== PA14_36450 NAD-dependent epimerase, Pseudomonas aeruginosa ==

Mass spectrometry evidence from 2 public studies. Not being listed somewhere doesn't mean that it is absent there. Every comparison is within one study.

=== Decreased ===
  Pseudomonas aeruginosa UCBPP-PA14 cells in MOPS minimal medium; nutrient-replete growth vs 48 h nitrogen starvation: 14-fold (n=4)
  Pseudomonas aeruginosa PA14 liquid cultures; 3 h vs 1 h of growth: 3.4-fold (n=4)
  Pseudomonas aeruginosa PA14 liquid cultures; 6 h vs 1 h of growth: 1.7-fold (n=4)